## BP3501 (Putative exported protein OS), Bordetella pertussis

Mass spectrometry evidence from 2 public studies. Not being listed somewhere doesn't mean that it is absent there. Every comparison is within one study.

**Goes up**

JN1 rplN 5'-UTR mutant vs wild type, in Bordetella pertussis Tohama I bacterial cells grown in Stainer-Scholte medium: 4.1-fold (n=3)
JN1 rplN 5'-UTR mutant vs wild type, in TCA-precipitated culture supernatant of Bordetella pertussis Tohama I grown in Stainer-Scholte medium: 3.9-fold (n=3)
50 mM MgSO4 modulating conditions vs non-modulating conditions, in wild type, in Bordetella pertussis Tohama I cells grown in Stainer-Scholte medium: 7.3-fold (n=5)